## Gallus gallus Uncharacterized protein (MYBPC1)

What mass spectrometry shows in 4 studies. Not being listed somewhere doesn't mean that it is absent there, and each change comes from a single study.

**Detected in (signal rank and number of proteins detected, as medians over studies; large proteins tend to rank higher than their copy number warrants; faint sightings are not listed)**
• breast muscle; #230 of 840 (2 studies, 15 to 450)
• skeletal muscle; #420 of 1000 (1 study)

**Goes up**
• day 6 vs day 1 of chondrogenic culture — chondrogenic micromass cultures from chicken embryonic limb bud chondroprogenitor cells — quantified only in Day 6 (n=3)